## twr, Signal peptidase complex catalytic subunit SEC11 in Drosophila melanogaster

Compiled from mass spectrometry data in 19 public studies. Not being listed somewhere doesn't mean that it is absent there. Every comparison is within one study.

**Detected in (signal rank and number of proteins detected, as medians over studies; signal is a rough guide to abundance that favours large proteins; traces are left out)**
male accessory gland	no. 220 of 1500 (1 study)
prepupa	no. 690 of 6900 (1 study)
larva	no. 810 of 5100 (2 studies, 540 to 1100)
midgut	no. 550 of 1900 (2 studies, 480 to 610)
trachea	no. 370 of 700 (1 study)
flight muscle	no. 770 of 2200 (1 study)
testis	no. 1300 of 5700 (1 study)
whole body	no. 1200 of 3100 (3 studies, 710 to 1900)
female reproductive tract	no. 1200 of 1700 (1 study)
head	no. 2100 of 5300 (3 studies, 970 to 2200)
S2R+ cells	no. 2100 of 4200 (1 study)

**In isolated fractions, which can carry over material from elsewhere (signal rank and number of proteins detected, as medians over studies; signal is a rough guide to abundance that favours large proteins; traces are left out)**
L2-4 cells, soluble nuclear extract	no. 160 of 3800 (1 study)
L2-4 cells, final pellet	no. 190 of 3300 (1 study)
L2-4 cells, membranes	no. 250 of 3900 (1 study)
L2-4 cells, chromatin	no. 250 of 3400 (1 study)
S2 cells, lipid droplets	no. 560 of 4100 (1 study)
L2-4 cells, cytoplasm	no. 740 of 3300 (1 study)
Kc167 cells, nucleus	no. 780 of 3600 (1 study)

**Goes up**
Acetobacter recolonization vs germ-free, in whole Drosophila melanogaster flies: 2.2-fold (n=3)

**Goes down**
P. entomophila infection (16 h) vs uninfected, in dissected guts of adult male Drosophila melanogaster: 1.6-fold (n=5)
P. entomophila infection (16 h) vs uninfected, in dissected guts of adult female Drosophila melanogaster: 1.7-fold (n=5)

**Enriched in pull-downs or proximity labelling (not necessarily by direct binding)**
Golgi Mgat2-TurboID vs cytosolic V5-TurboID labeling, in NeutrAvidin pull-downs of biotinylated proteins from fat body of Drosophila melanogaster larvae 6 h after wing imaginal disc ablation: 6.5-fold (n=3)
ER BirA*G3-ER vs cytosolic V5-TurboID labeling, in NeutrAvidin pull-downs of biotinylated proteins from fat body of Drosophila melanogaster larvae 6 h after wing imaginal disc ablation: 3.7-fold (n=3)
Golgi Mgat2-TurboID vs lacZ without TurboID, in NeutrAvidin pull-downs of biotinylated proteins from fat body of Drosophila melanogaster larvae 6 h after wing imaginal disc ablation: 3.3-fold (n=3)
Golgi Mgat2-TurboID vs cytosolic V5-TurboID labeling, in NeutrAvidin pull-downs of biotinylated proteins from fat body of Drosophila melanogaster larvae 0 h after wing imaginal disc ablation: 3.7-fold (n=3)
ER BirA*G3-ER vs cytosolic V5-TurboID labeling, in NeutrAvidin pull-downs of biotinylated proteins from fat body of Drosophila melanogaster larvae 0 h after wing imaginal disc ablation: 2.1-fold (n=3)

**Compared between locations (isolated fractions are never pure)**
jump muscle vs flight muscle, in Drosophila melanogaster: 2-fold higher (n=2)